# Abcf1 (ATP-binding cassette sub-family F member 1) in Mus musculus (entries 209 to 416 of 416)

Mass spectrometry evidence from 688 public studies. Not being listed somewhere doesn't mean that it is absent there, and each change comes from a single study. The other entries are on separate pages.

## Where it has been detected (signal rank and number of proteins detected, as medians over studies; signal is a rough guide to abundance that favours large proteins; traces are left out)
  NCU10K cells; #1400 of 3600 (1 study)
  kidney cortex; #960 of 1800 (1 study)
  primary hepatocytes; #1600 of 4900 (2 studies, 1200 to 2000)
  thoracic aorta; #2100 of 7900 (1 study)
  blood basophils; #1400 of 3700 (1 study)
  cecal submucosal edema; #1100 of 2100 (1 study)
  brainstem; #1700 of 5000 (2 studies, 840 to 2500)
  cecum; #1500 of 4200 (1 study)
  round spermatids; #1900 of 6100 (2 studies, 1600 to 2100)
  peritoneal macrophages; #2000 of 6800 (1 study)
  heart; #1600 of 4400 (25 studies, middle half 1400 to 2300)
  kidney; #1800 of 5700 (21 studies, middle half 1600 to 2200)
  alveolar type 2 cells; #1500 of 3700 (1 study)
  mIMCD-3 cells; #1700 of 5100 (2 studies, 840 to 2600)
  neocortex; #1700 of 5100 (1 study)
  granulosa cells; #1400 of 3200 (1 study)
  colon crypt stem cells; #980 of 1600 (1 study)
  gonadal white adipocytes; #2200 of 7600 (1 study)
  tail tendon; #1200 of 2300 (1 study)
  RIL-175 cells; #1100 of 1900 (1 study)
  brown adipose tissue; #1700 of 4600 (9 studies, middle half 1000 to 2200)
  cerebral cortex; #2000 of 6300 (11 studies, middle half 1800 to 3000)
  forearm bone; #2000 of 6400 (1 study)
  primary neurons; #2400 of 9200 (1 study)
  marginal zone B cells; #1800 of 4900 (1 study)
  nucleus pulposus; #1700 of 4300 (1 study)
  splenic marginal zone B cells; #1800 of 4900 (1 study)
  mammary xenograft tumor (Homo sapiens with Mus musculus); #2300 of 8100 (1 study)
  soleus muscle; #1800 of 4900 (4 studies, 1400 to 2300)
  calvarial osteoblasts; #1800 of 4800 (1 study)
  reprogrammed hepatocytes; #1600 of 3800 (1 study)
  dorsal root ganglion macrophages; #1100 of 1900 (1 study)
  pelvis; #2100 of 6100 (1 study)
  femur; #2100 of 6200 (1 study)
  cerebellum; #2200 of 6300 (6 studies, 840 to 2900)
  tibialis anterior muscle; #1500 of 3000 (1 study)
  EpH4 cells; #1200 of 1800 (1 study)
  right atrium; #2100 of 5500 (2 studies, 1500 to 2600)
  cortical GFP-negative cells; #1800 of 3900 (2 studies, 1500 to 2000)
  colon absorptive progenitor cells; #1100 of 1600 (1 study)
  3T3-L1 adipocytes; #1500 of 3000 (1 study)
  sciatic nerve; #2100 of 5500 (6 studies, 1500 to 2500)
  left ventricle; #2000 of 4800 (5 studies, 940 to 2400)
  cortical cultures (Mus musculus with Human alphaherpesvirus 1); #1800 of 4100 (1 study)
  left atrium; #2100 of 5300 (2 studies, 1500 to 2700)
  cultured hippocampal neurons; #1900 of 4400 (1 study)
  2-cell embryo; #1400 of 2200 (1 study)
  kidney medullary cells; #1900 of 4200 (1 study)
  prefrontal cortex; #2200 of 5600 (4 studies, 2100 to 2200)
  muscle; #1700 of 3500 (2 studies)
  skeletal muscle; #1800 of 3700 (9 studies, middle half 1400 to 1800)
  bone marrow neutrophils; #1800 of 4000 (3 studies, 1400 to 2300)
  calvaria; #2000 of 4600 (1 study)
  brain endothelial cells; #2100 of 4900 (4 studies, 1500 to 2600)
  gastrocnemius muscle; #1800 of 3800 (4 studies, 1300 to 2600)
  midbrain; #2100 of 5100 (1 study)
  muscle-tendon junction; #1800 of 3400 (1 study)
  brain; #2300 of 5700 (34 studies, middle half 1800 to 2700)
  right ventricle; #2100 of 4900 (3 studies, 1500 to 2300)
  lung neutrophils; #1900 of 4000 (2 studies, 1700 to 2200)
  preosteoclasts; #2300 of 5600 (1 study)
  saliva; #1600 of 2700 (1 study)
  Hoxb8-derived neutrophils; #1900 of 3900 (1 study)
  cortical thymic epithelial cells; #1700 of 2900 (1 study)
  quadriceps muscle; #1800 of 3100 (3 studies, 1400 to 2800)
  cortical cultures; #2100 of 4200 (1 study)
  hippocampus; #2400 of 5300 (22 studies, middle half 2000 to 2800)
  kidney tubules; #2600 of 6100 (2 studies, 2100 to 3000)
  splenic red pulp macrophages; #2700 of 6400 (1 study)
  oocytes and preimplantation embryos; #1800 of 2600 (1 study)
  striatum; #2700 of 5700 (7 studies, 2000 to 4000)
  blood myeloid cells; #2900 of 6000 (1 study)
  sperm; #2600 of 4600 (2 studies, 1900 to 3300)
  tendon; #2300 of 3600 (1 study)
  hippocampal CA pyramidal cell layer; #2400 of 3800 (1 study)
  hypothalamus; #3100 of 6300 (5 studies, 1100 to 3400)
  nucleus accumbens; #2800 of 5400 (1 study)
  cortico-hippocampal neurons; #2400 of 3800 (1 study)
  astrocytes; #3200 of 6800 (2 studies, 2700 to 3700)
  corpus callosum; #2800 of 5100 (2 studies)
  synovial fluid cells; #2200 of 3100 (1 study)
  fetal liver HSPCs; #2400 of 3800 (1 study)
  liver-recruited macrophages; #3200 of 4600 (1 study)
  dentate gyrus; #3300 of 4700 (1 study)

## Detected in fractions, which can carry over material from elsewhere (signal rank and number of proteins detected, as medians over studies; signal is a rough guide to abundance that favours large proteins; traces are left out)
  liver, extracellular matrix; #140 of 2800 (1 study)
  J774 macrophages, light membranes; #230 of 3100 (1 study)
  embryonic stem cells, mitotic chromosomes; #250 of 3100 (1 study)
  embryonic stem cells, nuclear extract; #260 of 3200 (2 studies, 210 to 310)
  mesothelial cells, cytosol; #330 of 4200 (1 study)
  brain endothelial cells, extracellular vesicles; #410 of 4900 (1 study)
  liver, post-nuclear supernatant; #420 of 3800 (1 study)
  macrophages, ribosomes; #280 of 1400 (1 study)
  retina outer nuclear layer, outer nuclear layer; #420 of 3200 (1 study)
  blood plasma, extracellular vesicles; #310 of 1500 (1 study)
  induced regulatory T cells, cell surface; #400 of 2400 (1 study)
  iKras PDAC cells, RNA-bound proteins (OOPS interface); #420 of 2200 (1 study)
  embryonic stem cells, chromatin; #590 of 4200 (3 studies, 470 to 2300)
  embryonic stem cells, nucleus; #720 of 5400 (2 studies, 410 to 1000)
  MH-S cells, extracellular vesicles; #640 of 4300 (1 study)
  pluripotent stem cells, chromatin; #800 of 5600 (1 study)
  small intestinal epithelial cells, cytosol; #760 of 4900 (1 study)
  retina photoreceptor segments, photoreceptor segments; #610 of 3000 (1 study)
  embryonic stem cells, cytosol; #640 of 3300 (1 study)
  C2C12 cells, cytoplasm; #930 of 6900 (1 study)
  heart, membranes; #580 of 2700 (1 study)
  bone marrow, cytoplasm; #960 of 7300 (1 study)
  hepatic stellate cells, cytosol; #640 of 3100 (1 study)
  heart left ventricle, soluble fraction; #780 of 3800 (1 study)
  primary myoblasts, cytoplasm; #860 of 3800 (1 study)
  iKras PDAC cells, OOPS organic phase; #730 of 2800 (1 study)
  intestinal organoids, mitochondria; #720 of 2700 (1 study)
  embryonic fibroblasts, membranes; #860 of 3700 (1 study)
  liver, cytoplasm; #1300 of 6600 (1 study)
  stem cells, chromatin; #1100 of 4300 (1 study)
  GT1-7 cells, mitochondria; #1000 of 3400 (1 study)
  T-cell blasts, T-cell immunological synaptosomes; #980 of 3300 (1 study)
  bone marrow neutrophils, neutrophil extracellular traps (Mus musculus with SFTS virus); #1200 of 4200 (1 study)
  bone marrow neutrophils, neutrophil extracellular traps; #1300 of 4600 (1 study)
  mesothelial cells, membranes; #1500 of 6000 (1 study)
  liver, nuclear extract; #1800 of 6500 (1 study)
  bone marrow, membranes; #2300 of 8500 (1 study)
  cerebral cortex, cytosol; #2300 of 8200 (1 study)

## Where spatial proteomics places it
  nucleus; liver

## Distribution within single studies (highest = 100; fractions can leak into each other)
  blastocyst 100, morula 58, 8-cell embryo 30, 4-cell embryo 27, down to metaphase II oocytes 16
  liver 100, kidney 61, brain 42
  blastocyst 100, morula 96, 8-cell embryo 81, 4-cell embryo 53, down to late 1-cell embryo 44
  BV-2 cells 100, cultured microglia 40, microglia 35
  liver 100, kidney 63, brain 46
  bone marrow 100, liver 96, small intestine 93, spleen 88, down to heart 35
  paw skin 100, dorsal root ganglion 56, sciatic nerve 21, dorsal spinal cord 16
  fractions of neural stem cells: cytosol 100, whole 58, nucleus 48
  fractions of 4T1 cells: large extracellular vesicles 100, small extracellular vesicles 67, blebbisomes 51, 2800 g pellet 44, down to motile vesicles 17

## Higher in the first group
  8-cell embryo vs 4-cell embryo [mouse oocytes and preimplantation embryos]: 1.5x (n=3)
  LPS + IL-4 stimulation vs naive [primary B cells from mouse lymph nodes, activated in culture]: 1.8x (n=3)
  activated vs naive [primary B cells from mouse lymph nodes]: 2.1x (n=3)
  LPS and IL-4 (24 h) vs naive [CD19+ B cells sorted from lymph nodes of adult C57BL/6 mice]: 1.8x (n=3)
  anti-CD40 + IL-4 (40 h) vs naive [B cells purified from lymph nodes of adult C57BL/6 mice]: 1.8x (n=3)
  anti-IgM (40 h) vs naive [B cells purified from lymph nodes of adult C57BL/6 mice]: 1.8x (n=3)
  anti-IgM + anti-CD40 (40 h) vs naive [B cells purified from lymph nodes of adult C57BL/6 mice]: 1.9x (n=3)
  anti-IgM + anti-CD40 + IL-4 (40 h) vs naive [B cells purified from lymph nodes of adult C57BL/6 mice]: 2x (n=3)
  anti-IgM + IL-4 (40 h) vs naive [B cells purified from lymph nodes of adult C57BL/6 mice]: 2.1x (n=3)
  blastocyst vs full-grown oocyte [blastocysts from C57BL/6J female x PWK/PhJ male mice, cultured in vitro from 8-cell embryos vs full-grown oocytes of C57BL/6J female mice]: 2.4x (n=2)
  PGN4.9 nanoadjuvant vs no nanoadjuvant, in IL-4-polarised macrophages [bone marrow-derived macrophages from C57BL/6 mice differentiated in culture with M-CSF]: 2.6x (n=3)
  CD3/CD28 stimulation for 48 h vs not stimulated, Foxk1 knockout [CD8+ T cells from wild-type mice]: 1.6x (n=4)
  C. rodentium-attached vs non-attached cells, wild-type infection at 6 dpi [EpCAM+ colonic epithelial cells sorted from distal colon of C57BL/6 mice]: 1.3x (n=3)
  day 3 vs day 0 of reprogramming, wild-type [mouse embryonic fibroblasts and early iPSC colonies during reprogramming with Yamanaka factors]: 1.6x (n=3)
  48 h of epiblast-like cell induction vs untreated [mouse embryonic stem cells (E14TG2a) differentiated towards epiblast-like cells]: 1.5x (n=4)
  72 h of epiblast-like cell induction vs untreated [mouse embryonic stem cells (E14TG2a) differentiated towards epiblast-like cells]: 1.6x (n=4)
  RAPIDASH eluate vs sucrose cushion pellet [ribosome-associated proteins enriched by RAPIDASH from mouse E14 embryonic stem cells vs ribosome-containing sucrose cushion pellet from mouse E14 embryonic stem cells]: 1.5x (n=3)
  Bud23 knockout (Mck-Cre) vs Cre-negative littermate control [hearts of 26-day-old Bud23 fl/fl mice]: quantified only in Bud23 knockout (n=3)
  extracellular Kdo2-lipid A (1 ng/mL, 24 h) vs untreated [immortalized bone-marrow-derived macrophages from mice]: 1.5x (n=3)
  wild-type Citrobacter rodentium infection vs uninfected [intestinal epithelial cells isolated from the colon of mice]: 1.4x (n=2)
  Coxiella burnetii infection vs uninfected [extracellular vesicles from J774 mouse macrophage cultures]: 1.6x
  Foxn1 overexpression vs GFP control, both in normoxia [cultured mouse keratinocytes co-cultured with dermal fibroblasts]: 1.6x
  Foxn1 overexpression vs GFP control, both in hypoxia [cultured mouse keratinocytes co-cultured with dermal fibroblasts]: 1.7x
  MYC-driven hepatocellular carcinoma (MYC on) vs normal liver (MYC off) [liver of LAP-tTA/tetO-MYC mice]: 3.3x (n=9)
  24 h activation with anti-CD3/CD28 vs resting, young mice [naive CD4+ T cells purified from spleens of mice]: 1.6x (n=3)
  round spermatids vs late diplotene spermatocytes [sorted male germ cells from mouse testis]: 1.5x (n=3)

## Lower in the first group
  trametinib plus nintedanib (3 days) vs untreated [secreted proteins in concentrated culture supernatant of mouse 9091 pancreatic cancer cells]: 1.8x (n=3)
  trametinib plus nintedanib (7 days) vs untreated [secreted proteins in concentrated culture supernatant of mouse 9091 pancreatic cancer cells]: 1.5x (n=3)
  4 weeks vs 1 week of age [brain of C57BL/6J mice]: 1.6x (n=9)
  day 4 neutrophils vs day 0 progenitors, control cells [neutrophils differentiated from mouse Hoxb8 cells for 4 days vs mouse Hoxb8 cell-derived progenitors, before differentiation]: 1.8x (n=3)
  extracellular lipid IVa vs extracellular Kdo2-lipid A (1 ng/mL, 24 h) [immortalized bone-marrow-derived macrophages from mice]: 1.5x (n=3)
  E15.5 vs E14 [neocortex lysate of CD-1 mice]: 1.6x (n=3)

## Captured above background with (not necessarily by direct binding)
  anti-RBM5 rabbit antibody pull-down vs no-antibody control, wild type [brain tissue of wild-type and R6/2 Huntington's disease model mice, co-immunoprecipitation]: 6.4x (n=4)
  FLAG-C18ORF25 pull-down vs FLAG-GFP alone, basal state [anti-FLAG pull-downs from mouse C2C12 myotubes expressing FLAG-C18ORF25 vs anti-FLAG pull-downs from mouse C2C12 myotubes expressing FLAG-GFP]: 2.6x (n=4)
  ID4 pull-down vs IgG control [anti-ID4 pull-downs from mouse Comma-Dβ mammary epithelial cells vs anti-IgG pull-downs from mouse Comma-Dβ mammary epithelial cells]: 2.2x (n=6)
  BirA*-Roquin-1 pull-down vs BirA* alone [streptavidin pull-downs of BirA*-fusion proximity labeling in mouse embryonic fibroblasts (MEFs)]: 4.3x (n=4)
  flow-sorted mitotic chromosomes vs mitotic lysate pellet [mitotic lysate pellet of metaphase-arrested mouse E14Tg2a embryonic stem cells]: 6.2x (n=3)
  FLAG-Eif4a2 isoform 1 pull-down vs empty FLAG vector [anti-FLAG pull-downs from Eif4a2-knockout mouse embryonic stem cells]: 3.1x (n=3)
  mTurbo-RBM7 (10 min biotin) vs untagged cells (10 min biotin) [streptavidin pull-downs from mouse embryonic stem cells]: 2.4x (n=3)
  poly(A:U) vs poly(U) [nucleic acid affinity pull-downs from lysates of mouse RAW 264.7 macrophages]: 3.6x (n=4)
  5' triphosphate ssRNA vs 5' hydroxyl ssRNA [nucleic acid affinity pull-downs from lysates of mouse RAW 264.7 macrophages]: 78000x (n=4)

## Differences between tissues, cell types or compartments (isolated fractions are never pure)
  MoVes vs small EVs [extracellular vesicles from mouse 4T1 breast cancer cells]: 3.6x lower (n=3)
  MoVes vs large EVs [extracellular vesicles from mouse 4T1 breast cancer cells]: 6.9x lower (n=3)
  dorsal spinal cord vs dorsal root ganglia [Mus musculus]: 3.4x lower (n=6)
  nuclear extract vs cytosolic fraction [fractions of E14 mouse embryonic stem cells]: 2.8x higher (n=2)
  kidney vs brain [Mus musculus]: 1.4x higher (n=2)
  kidney vs brain [Mus musculus]: 1.3x higher (n=2)
  kidney vs liver, ZT4 [Mus musculus nuclear extract]: 2.3x lower (n=3)
  kidney vs liver, ZT7 [Mus musculus nuclear extract]: 2.3x lower (n=3)
  liver vs brain [Mus musculus]: 2.4x higher (n=2)
  liver vs brain [Mus musculus]: 2.1x higher (n=2)
  lung vs liver, ZT7 [Mus musculus nuclear extract]: 2.3x lower (n=3)
  lung vs liver, ZT10 [Mus musculus nuclear extract]: 2.1x lower (n=3)
  nucleus vs cytosol [mouse neural stem cells]: 2x lower (n=4)
  outer nuclear layer vs photoreceptor segments, in control mice [Mus musculus]: 1.5x higher (n=6)
  epithelial cell-enriched fraction vs whole jejunum tissue [Mus musculus]: 1.8x lower (n=9)
  TIS vs parental cell lysate [Mus musculus T-cell blasts]: 2.4x lower (n=3)
  exosomes vs parental cell lysate [Mus musculus T-cell blasts]: 2.6x lower (n=3)

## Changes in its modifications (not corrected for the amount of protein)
  S103 phosphorylation (Q6P542): insulin (100 nM, 10 min) vs no insulin, in control cells [mouse 3T3-L1 adipocytes differentiated in culture]: 4.2x lower (n=6)
  S103 phosphorylation (Q6P542): insulin (100 nM, 10 min) vs no insulin, in dexamethasone-treated cells [mouse 3T3-L1 adipocytes differentiated in culture]: 2.1x lower (n=4)
  S103 phosphorylation (Q6P542): insulin (100 nM, 10 min) vs no insulin, in MPQ-treated cells [mouse 3T3-L1 adipocytes differentiated in culture]: 5x lower (n=4)
  S103 phosphorylation (Q6P542): insulin (100 nM, 10 min) vs no insulin, in antimycin A-treated cells [mouse 3T3-L1 adipocytes differentiated in culture]: 2.1x lower (n=4)
  S103 phosphorylation (Q6P542): dexamethasone vs untreated, both unstimulated [mouse 3T3-L1 adipocytes differentiated in culture]: 2.1x lower (n=4)
  S103 phosphorylation (Q6P542): EPO vs untreated, wild-type JAK2 [mouse Ba/F3 pro-B cells expressing JAK2]: 2.8x lower (n=4)
  S103 phosphorylation (Q6P542): ruxolitinib and EPO vs EPO alone, wild-type JAK2 [mouse Ba/F3 pro-B cells expressing JAK2]: 2x higher (n=4)
  S103 phosphorylation (Q6P542): HBSS starvation (1 h) vs fed DMEM, in ULK1-re-expressing cells [ULK1/ULK2 double knockout mouse embryonic fibroblasts]: 2.1x higher (n=5)
  S103 phosphorylation (Q6P542): 72 h of epiblast-like cell induction vs untreated [mouse embryonic stem cells (E14TG2a) differentiated towards epiblast-like cells]: 3.2x higher (n=4)
  S107 phosphorylation (Q6P542): EPO vs untreated, wild-type JAK2 [mouse Ba/F3 pro-B cells expressing JAK2]: 1.8x lower (n=4)
  S107 phosphorylation (Q6P542): ruxolitinib and EPO vs EPO alone, wild-type JAK2 [mouse Ba/F3 pro-B cells expressing JAK2]: 1.5x higher (n=4)
  S194 phosphorylation (Q6P542): 72 h of epiblast-like cell induction vs untreated [mouse embryonic stem cells (E14TG2a) differentiated towards epiblast-like cells]: 3.2x higher (n=4)
  S225 phosphorylation (Q6P542): antimycin A vs untreated, both insulin-stimulated [mouse 3T3-L1 adipocytes differentiated in culture]: 26x lower (n=4)
  S225 phosphorylation (Q6P542): Ybx1 shRNA knockdown vs non-targeting shRNA [mouse Ba/F3 pro-B cells expressing JAK2 V617F]: 4.9x lower (n=4)
  S225 phosphorylation (Q6P542): hepatocyte Lkb1 knockout vs wild type, fasted [liver of adult male fasted mice with inducible hepatocyte-specific Lkb1 deletion or Cre-negative Lkb1 flox littermate controls]: 6.2x lower (n=4)
  S246 phosphorylation (Q6P542): 32 °C vs 37 °C, both in 350 mOsm/l medium [quiescent primary lung fibroblasts from mice, grown to confluence in culture]: 1.4x lower (n=2)
  S706 phosphorylation (Q6P542): EPO vs untreated, wild-type JAK2 [mouse Ba/F3 pro-B cells expressing JAK2]: 3.7x higher (n=4)
  S706 phosphorylation (Q6P542): ruxolitinib and EPO vs EPO alone, wild-type JAK2 [mouse Ba/F3 pro-B cells expressing JAK2]: quantified only in WT EPO (n=4)